# Mus musculus Cmya5 (Cardiomyopathy-associated protein 5) [Q70KF4]

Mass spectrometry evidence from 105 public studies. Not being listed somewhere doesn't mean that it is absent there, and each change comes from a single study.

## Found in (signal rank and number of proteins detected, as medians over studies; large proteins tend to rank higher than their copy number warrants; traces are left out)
  diaphragm: no. 110 of 6100 (1 study)
  cortical GFP-negative cells: no. 98 of 3900 (2 studies, 61 to 140)
  rectus femoris muscle: no. 150 of 2700 (1 study)
  flexor digitorum brevis muscle: no. 250 of 1700 (1 study)
  muscle: no. 380 of 3500 (3 studies, 120 to 730)
  cardiomyocytes: no. 480 of 5500 (3 studies, 210 to 3200)
  triceps brachii muscle: no. 290 of 2000 (1 study)
  soleus muscle: no. 420 of 3500 (8 studies, middle half 240 to 760)
  quadriceps muscle: no. 450 of 3100 (3 studies, 110 to 770)
  skeletal muscle fibers: no. 320 of 1500 (3 studies, 150 to 620)
  heart infarct border zone: no. 460 of 2900 (1 study)
  skeletal muscle: no. 490 of 3200 (16 studies, middle half 230 to 620)
  extensor digitorum longus muscle: no. 540 of 3400 (2 studies, 190 to 880)
  muscle-tendon junction: no. 540 of 3400 (1 study)
  gastrocnemius muscle: no. 520 of 2700 (7 studies, 170 to 1000)
  intestinal juice: no. 200 of 360 (1 study)
  heart: no. 660 of 3700 (30 studies, middle half 370 to 1300)
  heart left ventricle: no. 570 of 2200 (5 studies, 180 to 880)
  tibialis anterior muscle: no. 560 of 1900 (4 studies, 290 to 870)
  left ventricle: no. 1000 of 4700 (6 studies, 290 to 1700)
  right ventricle: no. 1200 of 4800 (4 studies, 890 to 1500)
  MPC3 cells: no. 860 of 2500 (1 study)
  left atrium: no. 1400 of 5300 (2 studies, 540 to 2200)
  right atrium: no. 1500 of 5500 (2 studies, 560 to 2400)
  tendon: no. 1400 of 3600 (1 study)
  primary myoblasts: no. 1700 of 4100 (1 study)
  C2C12 myotubes: no. 1600 of 3600 (1 study)
  lung: no. 3400 of 8400 (3 studies, 3300 to 6400)
  adipose tissue: no. 3600 of 6500 (1 study)
  prefrontal cortex: no. 4100 of 6400 (1 study)
  NIH-3T3 cells: no. 4400 of 6800 (1 study)

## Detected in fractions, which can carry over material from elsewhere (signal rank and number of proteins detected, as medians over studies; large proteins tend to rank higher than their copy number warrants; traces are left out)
  gastrocnemius muscle, soluble fraction: no. 68 of 4300 (1 study)
  triceps brachii muscle, soluble fraction: no. 39 of 720 (1 study)
  skeletal muscle, cytosol: no. 89 of 1500 (1 study)
  heart left ventricle, soluble fraction: no. 260 of 3800 (1 study)
  heart, membranes: no. 340 of 4900 (1 study)
  triceps brachii muscle, myofibrillar fraction: no. 140 of 460 (1 study)
  skeletal muscle, myofibrillar fraction: no. 240 of 1100 (1 study)
  skeletal muscle, insoluble fraction: no. 330 of 1800 (1 study)
  skeletal muscle, soluble fraction: no. 800 of 3100 (1 study)

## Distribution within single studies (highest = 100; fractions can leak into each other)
  skeletal muscle 100, muscle-tendon junction 85, tendon 23
  skeletal muscle 100, heart 31, bone marrow 6
  sciatic nerve 100, dorsal spinal cord 27

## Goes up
  cold (5 °C) vs thermoneutral (30 °C), 3 weeks [subcutaneous white adipose tissue of male C57BL/6J mice]: 1.6x (n=5)

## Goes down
  COX10 knockout vs wild type [gastrocnemius muscle of adult male mice]: 1.8x (n=3)
  Bud23 knockout (Mck-Cre) vs Cre-negative littermate control [hearts of 26-day-old Bud23 fl/fl mice]: 1.9x (n=3)
  heterozygous Chchd10 mutant knock-in vs wild type [heart tissue of mice]: 2.1x (n=4)
  desmin knock-out vs wild type [left ventricular cardiac tissue of six-month-old mice]: 1.8x (n=5)
  Rbm20 R636Q knock-in vs wild type [NP-40 soluble fraction of left ventricles of 14-17 week old mice]: 1.4x (n=6)
  30% caloric restriction vs ad libitum feeding, both with vehicle [kidney of adult male C57Bl6 mice]: quantified only in ad libitum (n=5)
  old (24 months) vs young (3 months) [whole lung of C57BL/6 mice]: quantified only in young (n=4)
  Pkp2 conditional knockout vs control [right ventricle of mice]: 1.6x (n=5)
  8 weeks vs 4 weeks of age [spleen of C57BL/6J mice]: 3.4x (n=10)

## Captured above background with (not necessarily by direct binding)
  neurofascin-155-TurboID proximity labelling vs no-TurboID control [streptavidin pull-downs from sternocleidomastoid muscle of biotin-injected mice]: quantified only in Nfasc-TurboID (n=2)

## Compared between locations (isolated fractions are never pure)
  right atrium vs right ventricle [heart tissue of mice]: 1.6x higher (n=3)
  tendon vs central muscle [soleus muscle of mice, dissected into parts]: 4.2x lower (n=4)
  tendon vs muscle-tendon junction [soleus muscle of mice, dissected into parts]: 3.9x lower (n=4)

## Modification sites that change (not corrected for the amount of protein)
  S1015 phosphorylation (Q70KF4): compound 258 (2 h) vs vehicle (2 h) [muscle bundles of mice]: 1.6x higher (n=5)
  S155 phosphorylation (Q70KF4): enalapril and metoprolol vs saline, in sham-operated mice [left ventricle tissue of adult mice]: 2.6x lower (n=6)
  S199 phosphorylation (Q70KF4): compound 258 (2 h) vs vehicle (2 h) [muscle bundles of mice]: 3.5x higher (n=5)
  S199 phosphorylation (Q70KF4): compound 258 (30 min) vs vehicle (30 min) [muscle bundles of mice]: 2.8x higher (n=5)
  S266 phosphorylation (Q70KF4): compound 258 (2 h) vs vehicle (2 h) [muscle bundles of mice]: 2.9x higher (n=5)
  S3080 phosphorylation (Q70KF4): enalapril and metoprolol vs saline, in sham-operated mice [left ventricle tissue of adult mice]: 2x lower (n=6)
  S745 and/or S746 phosphorylation (Q70KF4): ErbB2 knock-in with ERRα knockout vs wild type [hearts of 15-week-old male FVB mice]: quantified only in Wild type (n=5)